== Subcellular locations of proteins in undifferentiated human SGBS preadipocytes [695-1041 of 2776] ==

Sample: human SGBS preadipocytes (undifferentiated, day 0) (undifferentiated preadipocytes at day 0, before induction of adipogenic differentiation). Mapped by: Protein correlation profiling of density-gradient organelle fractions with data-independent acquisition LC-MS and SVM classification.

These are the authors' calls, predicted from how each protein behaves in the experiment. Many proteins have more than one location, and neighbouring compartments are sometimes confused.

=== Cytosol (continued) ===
  KIF3B – Kinesin-like protein KIF3B [O15066]
  KIF5B – Kinesin-1 heavy chain [P33176]
  KIFAP3 – Kinesin-associated protein 3 [Q92845]
  KIFBP – KIF-binding protein [A0A1B0GUA3]
  KLC2 – Kinesin light chain 2 [Q9H0B6]
  KLHDC4 – Kelch domain-containing protein 4 [Q8TBB5]
  KLHL11 – Kelch-like protein 11 [Q9NVR0]
  KLHL36 – Kelch-like protein 36 [Q8N4N3]
  KPNA1 – Importin subunit alpha-5 [P52294]
  KPNA2 – Importin subunit alpha-1 [P52292]
  L3HYPDH – Trans-3-hydroxy-L-proline dehydratase [Q96EM0]
  LACTB2 – Endoribonuclease LACTB2 [Q53H82] — UniProt's location: mitochondrion
  LANCL1 – Glutathione S-transferase LANCL1 [O43813]
  LANCL2 – LanC-like protein 2 [Q9NS86]
  LASP1 – LIM and SH3 domain protein 1 [Q14847]
  LDHA – L-lactate dehydrogenase A chain [P00338]
  LDHB – L-lactate dehydrogenase [A0A5F9ZHM4]
  LDLRAP1 – Low density lipoprotein receptor adapter protein 1 [Q5SW96]
  LGALS1 – Galectin-1 [P09382]
  LGALS3 – Galectin-3 [P17931]
  LGALS7 – Galectin-7 [P47929]
  LIMK1 – LIM domain kinase 1 [P53667]
  LIMS1 – LIM and senescent cell antigen-like-containing domain protein 1 [P48059] — UniProt's location: cell junction and focal adhesion
  LIMS2 – LIM and senescent cell antigen-like-containing domain protein 2 [Q7Z4I7] — UniProt's location: nucleus and cell junction
  LMOD1 – Leiomodin-1 [P29536]
  LPIN3 – Phosphatidate phosphatase LPIN3 [Q9BQK8] — UniProt's location: nucleus
  LPP – Lipoma-preferred partner [Q93052]
  LPXN – Leupaxin [O60711]
  LRRC14 – Leucine-rich repeat-containing protein 14 [Q15048]
  LRRC20 – Leucine-rich repeat-containing protein 20 [Q8TCA0]
  LRRC40 – Leucine-rich repeat-containing protein 40 [Q9H9A6]
  LRRFIP1 – Leucine-rich repeat flightless-interacting protein 1 [Q32MZ4]
  LRRK1 – Leucine-rich repeat serine/threonine-protein kinase 1 [Q38SD2]
  LRSAM1 – E3 ubiquitin-protein ligase LRSAM1 [A0A6Q8PFT9]
  LTA4H – Leukotriene A-4 hydrolase [P09960]
  LXN – Latexin [Q9BS40]
  LYPLA1 – Acyl-protein thioesterase 1 [O75608]
  LYPLA2 – Acyl-protein thioesterase 2 [O95372]
  LYPLAL1 – Lysophospholipase-like protein 1 [Q5VWZ2]
  LYST – Lysosomal-trafficking regulator [Q99698]
  LZIC – Protein LZIC [Q8WZA0]
  LZTFL1 – Leucine zipper transcription factor-like protein 1 [Q9NQ48]
  MAD2L1 – Mitotic spindle assembly checkpoint protein MAD2A [Q13257]
  MAGED4 – Melanoma-associated antigen D4 [Q96JG8]
  MAP2K1 – Dual specificity mitogen-activated protein kinase kinase 1 [Q02750]
  MAP2K2 – Dual specificity mitogen-activated protein kinase kinase 2 [P36507]
  MAP2K3 – Dual specificity mitogen-activated protein kinase kinase 3 [P46734]
  MAP2K4 – Dual specificity mitogen-activated protein kinase kinase 4 [P45985]
  MAP3K3 – Mitogen-activated protein kinase kinase kinase 3 [Q99759]
  MAP3K7 – Mitogen-activated protein kinase kinase kinase 7 [O43318]
  MAP4K2 – Mitogen-activated protein kinase kinase kinase kinase 2 [Q12851]
  MAPK1 – Mitogen-activated protein kinase 1 [P28482]
  MAPK14 – Mitogen-activated protein kinase 14 [Q16539]
  MAPK3 – Mitogen-activated protein kinase 3 [P27361]
  MAPK7 – Mitogen-activated protein kinase 7 [Q13164]
  MAPK8 – Mitogen-activated protein kinase 8 [P45983]
  MAPK8IP3 – C-Jun-amino-terminal kinase-interacting protein 3 [A0A087WYG2]
  MAPK9 – Mitogen-activated protein kinase 9 [P45984]
  MAPKAP1 – Target of rapamycin complex 2 subunit MAPKAP1 [Q9BPZ7]
  MAPKAPK2 – MAP kinase-activated protein kinase 2 [P49137]
  MAPKAPK3 – MAP kinase-activated protein kinase 3 [Q16644]
  MAPRE1 – Microtubule-associated protein RP/EB family member 1 [Q15691]
  MAPRE2 – Microtubule-associated protein RP/EB family member 2 [Q15555]
  MARCHF3 – E3 ubiquitin-protein ligase MARCHF3 [Q86UD3]
  MARK3 – MAP/microtubule affinity-regulating kinase 3 [P27448]
  MASTL – Serine/threonine-protein kinase greatwall [Q96GX5]
  MAT2A – S-adenosylmethionine synthase isoform type-2 [P31153]
  MB21D2 – Nucleotidyltransferase MB21D2 [Q8IYB1]
  MBNL1 – Muscleblind like splicing regulator 1 [A0A0A0MQX8]
  MCM3 – DNA replication licensing factor MCM3 [P25205] — UniProt's location: nucleus and chromosome
  MCM4 – DNA replication licensing factor MCM4 [A0A3B3IT92]
  MCM5 – DNA replication licensing factor MCM5 [P33992] — UniProt's location: nucleus and chromosome
  MCMBP – Mini-chromosome maintenance complex-binding protein [Q9BTE3] — UniProt's location: nucleus
  MDH1 – Malate dehydrogenase [A0A5K1VW95]
  MEAK7 – MTOR-associated protein MEAK7 [Q6P9B6]
  MED18 – Mediator of RNA polymerase II transcription subunit 18 [Q9BUE0] — UniProt's location: nucleus
  METAP2 – Methionine aminopeptidase 2 [P50579]
  METTL14 – N(6)-adenosine-methyltransferase non-catalytic subunit METTL14 [Q9HCE5] — UniProt's location: nucleus
  METTL26 – Methyltransferase-like 26 [Q96S19]
  METTL5 – rRNA N(6)-adenosine-methyltransferase METTL5 [Q9NRN9] — UniProt's location: nucleus and presynapse
  MFSD5 – Molybdate-anion transporter [Q6N075] — UniProt's location: cell membrane
  MGLL – Monoglyceride lipase [A0A0C4DFN3]
  MGMT – Methylated-DNA--protein-cysteine methyltransferase [P16455] — UniProt's location: nucleus
  MICAL1 – [F-actin]-monooxygenase MICAL1 [Q8TDZ2]
  MICAL3 – [F-actin]-monooxygenase MICAL3 [Q7RTP6]
  MID1IP1 – Mid1-interacting protein 1 [Q9NPA3]
  MIEN1 – Migration and invasion enhancer 1 [Q9BRT3]
  MIF – Macrophage migration inhibitory factor [P14174]
  MINDY1 – Ubiquitin carboxyl-terminal hydrolase MINDY-1 [Q8N5J2]
  MINDY3 – Ubiquitin carboxyl-terminal hydrolase MINDY-3 [Q9H8M7] — UniProt's location: nucleus
  MLKL – Mixed lineage kinase domain-like protein [Q8NB16]
  MMS19 – MMS19 nucleotide excision repair protein homolog [Q96T76]
  MOB1A – MOB kinase activator 1A [Q9H8S9]
  MOB1B – MOB kinase activator 1B [Q7L9L4]
  MOCOS – Molybdenum cofactor sulfurase [Q96EN8]
  MOCS2 – Molybdopterin synthase catalytic subunit [O96007]
  MON2 – Protein MON2 homolog [Q7Z3U7] — UniProt's location: early endosome membrane
  MPI – Mannose-6-phosphate isomerase [P34949]
  MRI1 – Methylthioribose-1-phosphate isomerase [Q9BV20]
  MRTFB – Myocardin-related transcription factor B [Q9ULH7] — UniProt's location: nucleus
  MSN – Moesin [P26038]
  MSRA – Mitochondrial peptide methionine sulfoxide reductase [Q9UJ68]
  MSTO1 – Protein misato homolog 1 [Q9BUK6]
  MT2A – Metallothionein-2 [P02795]
  MTAP – S-methyl-5'-thioadenosine phosphorylase [Q13126]
  MTHFR – Methylenetetrahydrofolate reductase [A0A286YF17]
  MTHFS – 5-formyltetrahydrofolate cyclo-ligase [P49914]
  MTM1 – Myotubularin [Q13496]
  MTMR1 – Phosphatidylinositol-3-phosphate phosphatase MTMR1 [Q13613]
  MTMR12 – Myotubularin-related protein 12 [Q9C0I1]
  MTMR14 – Phosphatidylinositol-3,5-bisphosphate 3-phosphatase MTMR14 [Q8NCE2]
  MTMR2 – Phosphatidylinositol-3,5-bisphosphate 3-phosphatase MTMR2 [Q13614]
  MTMR3 – Phosphatidylinositol-3,5-bisphosphate 3-phosphatase MTMR3 [Q13615]
  MTPN – Myotrophin [P58546]
  MTR – Methionine synthase [Q99707]
  MVD – Diphosphomevalonate decarboxylase [P53602]
  MVK – Mevalonate kinase [Q03426]
  MYD88 – Myeloid differentiation primary response protein MyD88 [Q99836]
  MYG1 – MYG1 exonuclease [Q9HB07] — UniProt's location: nucleus and nucleoplasm
  MYH14 – Myosin-14 [Q7Z406]
  MYL1 – Myosin light chain 1/3, skeletal muscle isoform [P05976]
  MYL12B – Myosin regulatory light chain 12B [O14950]
  MYL6B – Myosin light chain 6B [P14649]
  MYO10 – Unconventional myosin-X [A0A0A0MQX1]
  MYO1E – Unconventional myosin-Ie [Q12965]
  MYO9B – Unconventional myosin-IXb [Q13459]
  N4BP1 – NEDD4-binding protein 1 [O75113]
  NAA10 – N-alpha-acetyltransferase 10 [P41227]
  NAA16 – N-alpha-acetyltransferase 16, NatA auxiliary subunit [Q6N069]
  NAA30 – N-alpha-acetyltransferase 30 [Q147X3]
  NAA50 – N-alpha-acetyltransferase 50 [Q9GZZ1]
  NAAA – N-acylethanolamine-hydrolyzing acid amidase [Q02083] — UniProt's location: lysosome and membrane
  NADK – NAD kinase [O95544]
  NAMPT – Nicotinamide phosphoribosyltransferase [P43490]
  NANP – N-acylneuraminate-9-phosphatase [Q8TBE9]
  NANS – N-acetylneuraminate-9-phosphate synthase [Q9NR45]
  NAP1L1 – Nucleosome assembly protein 1-like 1 [P55209]
  NAPRT – Nicotinate phosphoribosyltransferase [Q6XQN6]
  NARS1 – Asparagine--tRNA ligase, cytoplasmic [O43776]
  NAT1 – Arylamine N-acetyltransferase 1 [P18440]
  NAT9 – Alpha/beta-tubulin-N-acetyltransferase 9 [Q9BTE0]
  NAXE – NAD(P)H-hydrate epimerase [Q8NCW5] — UniProt's location: mitochondrion and secreted
  NBEAL1 – Neurobeachin-like protein 1 [Q6ZS30]
  NBL1 – Neuroblastoma suppressor of tumorigenicity 1 [A0A087WTY6]
  NCAPH – Condensin complex subunit 2 [Q15003]
  NCK1 – SH2/SH3 adapter protein NCK1 [P16333]
  NCK2 – Cytoplasmic protein NCK2 [O43639]
  NCOA7 – Nuclear receptor coactivator 7 [Q8NI08] — UniProt's location: nucleus
  NCS1 – Neuronal calcium sensor 1 [P62166]
  NDRG1 – Protein NDRG1 [Q92597]
  NDRG3 – NDRG family member 3 [Q5TH30]
  NDUFC2 – NADH dehydrogenase [ubiquinone] 1 subunit C2 [O95298] — UniProt's location: mitochondrion
  NECAP1 – Adaptin ear-binding coat-associated protein 1 [A0A1W2PR09]
  NEDD4 – E3 ubiquitin-protein ligase NEDD4 [P46934]
  NEDD4L – E3 ubiquitin-protein ligase [A0A6Q8PFI7]
  NEK7 – Serine/threonine-protein kinase Nek7 [Q8TDX7]
  NEURL4 – Neuralized-like protein 4 [Q96JN8]
  NFAT5 – Nuclear factor of activated T-cells 5 [O94916]
  NFATC4 – Nuclear factor of activated T-cells, cytoplasmic 4 [Q14934]
  NFKB1 – Nuclear factor NF-kappa-B p105 subunit [P19838]
  NFKB2 – Nuclear factor NF-kappa-B p100 subunit [Q00653]
  NFKBIB – NF-kappa-B inhibitor beta [Q15653]
  NFKBIE – NF-kappa-B inhibitor epsilon [O00221]
  NGLY1 – Peptide-N(4)-(N-acetyl-beta-glucosaminyl)asparagine amidase [A0A6Q8PF23]
  NHEJ1 – Non-homologous end-joining factor 1 [Q9H9Q4] — UniProt's location: nucleus and chromosome
  NHLRC2 – NHL repeat-containing protein 2 [Q8NBF2]
  NIBAN1 – Protein Niban 1 [Q9BZQ8]
  NIBAN2 – Protein Niban 2 [Q96TA1]
  NIF3L1 – NIF3-like protein 1 [Q9GZT8]
  NIT1 – Deaminated glutathione amidase [Q86X76]
  NIT2 – Omega-amidase NIT2 [Q9NQR4]
  NLRP10 – NACHT, LRR and PYD domains-containing protein 10 [Q86W26]
  NMD3 – 60S ribosomal export protein NMD3 [Q96D46]
  NME1 – Nucleoside diphosphate kinase A [P15531]
  NME2 – Nucleoside diphosphate kinase B [P22392]
  NMI – N-myc-interactor [Q13287]
  NMNAT1 – Nicotinamide/nicotinic acid mononucleotide adenylyltransferase 1 [Q9HAN9] — UniProt's location: nucleus
  NMRAL1 – NmrA-like family domain-containing protein 1 [Q9HBL8]
  NMRK1 – Nicotinamide riboside kinase 1 [Q5W125]
  NNMT – Nicotinamide N-methyltransferase [P40261]
  NOL3 – Nucleolar protein 3 [O60936]
  NOSIP – Nitric oxide synthase-interacting protein [A0A075B6F9]
  NPEPPS – Puromycin-sensitive aminopeptidase [P55786]
  NPLOC4 – Nuclear protein localization protein 4 homolog [Q8TAT6]
  NQO1 – NAD(P)H dehydrogenase [quinone] 1 [P15559]
  NQO2 – Ribosyldihydronicotinamide dehydrogenase [quinone] [P16083]
  NR3C1 – Glucocorticoid receptor [A0A494C0P1]
  NRBF2 – Nuclear receptor-binding factor 2 [Q96F24]
  NRBP1 – Nuclear receptor-binding protein [Q9UHY1]
  NRBP2 – Nuclear receptor-binding protein 2 [Q9NSY0]
  NRDC – Nardilysin [O43847] — UniProt's location: mitochondrion and cell projection
  NSMAF – Protein FAN [Q92636]
  NSUN6 – tRNA (cytosine(72)-C(5))-methyltransferase NSUN6 [Q8TEA1]
  NT5C – 5'(3')-deoxyribonucleotidase, cytosolic type [Q8TCD5]
  NT5C2 – Cytosolic purine 5'-nucleotidase [A0A6Q8PHP0]
  NT5DC1 – 5'-nucleotidase domain-containing protein 1 [Q5TFE4]
  NTAN1 – Protein N-terminal asparagine amidohydrolase [Q96AB6]
  NTMT1 – N-terminal Xaa-Pro-Lys N-methyltransferase 1 [Q9BV86] — UniProt's location: nucleus
  NUB1 – NEDD8 ultimate buster 1 [Q9Y5A7] — UniProt's location: nucleus
  NUBP1 – Cytosolic Fe-S cluster assembly factor NUBP1 [P53384]
  NUDCD1 – NudC domain-containing protein 1 [Q96RS6]
  NUDCD2 – NudC domain-containing protein 2 [Q8WVJ2]
  NUDCD3 – NudC domain-containing protein 3 [Q8IVD9]
  NUDT1 – Oxidized purine nucleoside triphosphate hydrolase [P36639]
  NUDT15 – Nucleotide triphosphate diphosphatase NUDT15 [Q9NV35]
  NUDT18 – 8-oxo-dGDP phosphatase NUDT18 [Q6ZVK8]
  NUDT2 – Bis(5'-nucleosyl)-tetraphosphatase [asymmetrical] [P50583]
  NUDT3 – Diphosphoinositol polyphosphate phosphohydrolase 1 [O95989]
  NUDT4B – Diphosphoinositol polyphosphate phosphohydrolase NUDT4B [A0A024RBG1]
  NUDT5 – ADP-sugar pyrophosphatase [Q9UKK9] — UniProt's location: nucleus
  NUTF2 – Nuclear transport factor 2 [P61970]
  NXN – Nucleoredoxin [Q6DKJ4]
  OBSL1 – Obscurin-like protein 1 [O75147]
  OGA – Protein O-GlcNAcase [O60502]
  OGFOD1 – Prolyl 3-hydroxylase OGFOD1 [Q8N543]
  OGFOD2 – 2-oxoglutarate and iron-dependent oxygenase domain-containing protein 2 [Q6N063]
  OLA1 – Obg-like ATPase 1 [Q9NTK5]
  OPTN – Optineurin [Q96CV9]
  OR1M1 – Olfactory receptor 1M1 [Q8NGA1] — UniProt's location: cell membrane
  OSBP – Oxysterol-binding protein 1 [P22059]
  OSBPL10 – Oxysterol-binding protein-related protein 10 [Q9BXB5]
  OSBPL1A – Oxysterol-binding protein-related protein 1 [Q9BXW6] — UniProt's location: late endosome
  OSBPL2 – Oxysterol-binding protein [A0A2R8YD49]
  OSBPL6 – Oxysterol-binding protein-related protein 6 [Q9BZF3]
  OSCP1 – Protein OSCP1 [Q8WVF1] — UniProt's location: basal cell membrane
  OSGEP – tRNA N6-adenosine threonylcarbamoyltransferase [Q9NPF4]
  OSTF1 – Osteoclast-stimulating factor 1 [Q92882]
  OTUB1 – Ubiquitin thioesterase OTUB1 [Q96FW1]
  OTUD4 – OTU domain-containing protein 4 [Q01804]
  OTUD7B – OTU domain-containing protein 7B [Q6GQQ9]
  OTULIN – Ubiquitin thioesterase otulin [Q96BN8]
  OXSR1 – Serine/threonine-protein kinase OSR1 [O95747]
  PABIR1 – PPP2R1A-PPP2R2A-interacting phosphatase regulator 1 [Q96E09]
  PACS1 – Phosphofurin acidic cluster sorting protein 1 [Q6VY07] — UniProt's location: Golgi
  PAFAH1B2 – Platelet-activating factor acetylhydrolase IB subunit alpha2 [P68402]
  PAFAH1B3 – Platelet-activating factor acetylhydrolase IB subunit alpha1 [Q15102]
  PAICS – Bifunctional phosphoribosylaminoimidazole carboxylase/phosphoribosylaminoimidazole succinocarboxamide synthetase [P22234]
  PAIP1 – Polyadenylate-binding protein-interacting protein 1 [Q9H074]
  PAIP2 – Polyadenylate-binding protein-interacting protein 2 [Q9BPZ3]
  PAK1 – Serine/threonine-protein kinase PAK 1 [Q13153]
  PAK2 – Serine/threonine-protein kinase PAK 2 [Q13177]
  PAK4 – Serine/threonine-protein kinase PAK 4 [O96013]
  PALLD – Palladin [Q8WX93]
  PANK1 – Pantothenate kinase 1 [Q8TE04]
  PANK4 – 4'-phosphopantetheine phosphatase [Q9NVE7]
  PAPOLA – Poly(A) polymerase alpha [P51003]
  PAPSS1 – Bifunctional 3'-phosphoadenosine 5'-phosphosulfate synthase 1 [O43252]
  PAPSS2 – Bifunctional 3'-phosphoadenosine 5'-phosphosulfate synthase 2 [O95340]
  PARK7 – Parkinson disease protein 7 [Q99497]
  PARP10 – Protein mono-ADP-ribosyltransferase PARP10 [Q53GL7]
  PARVA – Alpha-parvin [Q9NVD7]
  PARVB – Beta-parvin [Q9HBI1]
  PAXX – Protein PAXX [Q9BUH6]
  PBDC1 – Protein PBDC1 [Q9BVG4]
  PBLD – Phenazine biosynthesis-like domain-containing protein [P30039]
  PCBD1 – Pterin-4-alpha-carbinolamine dehydratase [P61457]
  PCBP1 – Poly(rC)-binding protein 1 [Q15365]
  PCBP2 – Poly(rC)-binding protein 2 [Q15366]
  PCBP4 – Poly(rC)-binding protein 4 [P57723]
  PCID2 – PCI domain-containing protein 2 [Q5JVF3]
  PCNA – Proliferating cell nuclear antigen [P12004] — UniProt's location: nucleus
  PCNP – PEST proteolytic signal-containing nuclear protein [Q8WW12] — UniProt's location: nucleus
  PCYT2 – Ethanolamine-phosphate cytidylyltransferase [Q99447]
  PDCD10 – Programmed cell death protein 10 [Q9BUL8]
  PDCD5 – Programmed cell death protein 5 [O14737]
  PDCD6IP – Programmed cell death 6-interacting protein [Q8WUM4]
  PDE5A – cGMP-specific 3',5'-cyclic phosphodiesterase [O76074]
  PDE6D – Retinal rod rhodopsin-sensitive cGMP 3',5'-cyclic phosphodiesterase subunit delta [O43924]
  PDLIM1 – PDZ and LIM domain protein 1 [O00151]
  PDLIM3 – PDZ and LIM domain protein 3 [Q53GG5]
  PDLIM5 – PDZ and LIM domain protein 5 [Q96HC4]
  PDXDC1 – Pyridoxal-dependent decarboxylase domain-containing protein 1 [Q6P996]
  PDXK – Pyridoxal kinase [O00764]
  PDXP – Chronophin [Q96GD0]
  PEA15 – Astrocytic phosphoprotein PEA-15 [Q15121]
  PEBP1 – Phosphatidylethanolamine-binding protein 1 [P30086]
  PEG10 – Paternally expressed 10 [A0A087WX23]
  PELO – Protein pelota homolog [Q9BRX2]
  PEPD – Xaa-Pro dipeptidase [A0A494C165]
  PEX5 – Peroxisomal targeting signal 1 receptor [P50542]
  PEX7 – Peroxisomal targeting signal 2 receptor [O00628]
  PFAS – Phosphoribosylformylglycinamidine synthase [O15067]
  PFDN1 – Prefoldin subunit 1 [O60925]
  PFDN4 – Prefoldin subunit 4 [Q9NQP4]
  PFDN5 – Prefoldin subunit 5 [Q99471]
  PFKFB1 – 6-phosphofructo-2-kinase/fructose-2,6-bisphosphatase 1 [P16118]
  PFKFB3 – 6-phosphofructo-2-kinase/fructose-2,6-biphosphatase 3 [A0A1W2PR17]
  PFKFB4 – 6-phosphofructo-2-kinase/fructose-2,6-bisphosphatase 4 [Q16877]
  PFN1 – Profilin-1 [P07737]
  PFN2 – Profilin-2 [P35080]
  PFN3 – Profilin-3 [P60673]
  PGAM1 – Phosphoglycerate mutase 1 [P18669]
  PGD – 6-phosphogluconate dehydrogenase, decarboxylating [P52209]
  PGGT1B – Geranylgeranyl transferase type-1 subunit beta [P53609]
  PGK1 – Phosphoglycerate kinase 1 [P00558]
  PGK2 – Phosphoglycerate kinase 2 [P07205]
  PGLS – 6-phosphogluconolactonase [O95336]
  PGM1 – Phosphoglucomutase-1 [P36871]
  PGM2 – Phosphopentomutase [Q96G03]
  PGM2L1 – Glucose 1,6-bisphosphate synthase [Q6PCE3]
  PGM3 – Phosphoacetylglucosamine mutase [A0A494C0G1]
  PHACTR4 – Phosphatase and actin regulator 4 [Q8IZ21]
  PHGDH – D-3-phosphoglycerate dehydrogenase [A0A286YF22]
  PHLDB1 – Pleckstrin homology-like domain family B member 1 [Q86UU1]
  PHPT1 – 14 kDa phosphohistidine phosphatase [Q9NRX4]
  PHYKPL – 5-phosphohydroxy-L-lysine phospho-lyase [Q8IUZ5] — UniProt's location: mitochondrion
  PI4KA – Phosphatidylinositol 4-kinase alpha [P42356]
  PI4KB – Phosphatidylinositol 4-kinase beta [A0A0B4J1S8]
  PIK3CD – Phosphatidylinositol 4,5-bisphosphate 3-kinase catalytic subunit delta isoform [O00329]
  PIK3R1 – Phosphatidylinositol 3-kinase regulatory subunit alpha [P27986]
  PIK3R2 – Phosphatidylinositol 3-kinase regulatory subunit beta [O00459]
  PIN1 – Peptidyl-prolyl cis-trans isomerase NIMA-interacting 1 [Q13526]
  PIP4K2C – Phosphatidylinositol 5-phosphate 4-kinase type-2 gamma [Q8TBX8]
  PIP4P1 – Type 1 phosphatidylinositol 4,5-bisphosphate 4-phosphatase [Q86T03]
  PIP5K1C – Phosphatidylinositol 4-phosphate 5-kinase type-1 gamma [O60331]
  PIR – Pirin [O00625]
  PITHD1 – PITH domain-containing protein 1 [Q9GZP4]
  PITPNA – Phosphatidylinositol transfer protein alpha isoform [Q00169]
  PITPNB – Phosphatidylinositol transfer protein beta isoform [P48739] — UniProt's location: Golgi and endoplasmic reticulum
  PITPNC1 – Cytoplasmic phosphatidylinositol transfer protein 1 [A0A0C4DGP0]
  PITPNM1 – Membrane-associated phosphatidylinositol transfer protein 1 [O00562]
  PKN1 – Serine/threonine-protein kinase N1 [Q16512]
  PKN2 – Serine/threonine-protein kinase N2 [Q16513]
  PLA2G4A – Cytosolic phospholipase A2 [P47712]
  PLCB4 – 1-phosphatidylinositol 4,5-bisphosphate phosphodiesterase beta-4 [Q15147] — UniProt's location: cell membrane
  PLCD1 – 1-phosphatidylinositol 4,5-bisphosphate phosphodiesterase delta-1 [P51178]
  PLCG1 – 1-phosphatidylinositol 4,5-bisphosphate phosphodiesterase gamma-1 [P19174] — UniProt's location: cell projection and lamellipodium
  PLEKHA3 – Pleckstrin homology domain-containing family A member 3 [Q9HB20] — UniProt's location: Golgi
  PLEKHA8 – Pleckstrin homology domain-containing family A member 8 [Q96JA3] — UniProt's location: Golgi and membrane
  PLEKHF1 – Pleckstrin homology domain-containing family F member 1 [Q96S99]
  PLEKHF2 – Pleckstrin homology domain-containing family F member 2 [Q9H8W4] — UniProt's location: early endosome membrane and endoplasmic reticulum
  PLEKHG2 – Pleckstrin homology domain-containing family G member 2 [Q9H7P9]
  PLEKHH3 – Pleckstrin homology domain-containing family H member 3 [Q7Z736]
  PLEKHM2 – Pleckstrin homology domain-containing family M member 2 [Q8IWE5]
  PLEKHO2 – Pleckstrin homology domain-containing family O member 2 [Q8TD55]
  PLIN2 – Perilipin-2 [Q99541] — UniProt's location: membrane and lipid droplet
  PLIN3 – Perilipin-3 [O60664]
  PLIN4 – Perilipin-4 [A0A0J9YXN7]
  PLPBP – Pyridoxal phosphate homeostasis protein [O94903]
  PMM1 – Phosphomannomutase 1 [Q92871]
  PMM2 – Phosphomannomutase 2 [O15305]
  PMVK – Phosphomevalonate kinase [Q15126]
  PNP – Purine nucleoside phosphorylase [P00491]
  PNPO – Pyridoxine-5'-phosphate oxidase [Q9NVS9]
  POLI – DNA polymerase iota [Q9UNA4] — UniProt's location: nucleus
  POLL – DNA polymerase lambda [Q5JQN9]
  POLR2D – DNA-directed RNA polymerase II subunit RPB4 [O15514] — UniProt's location: nucleus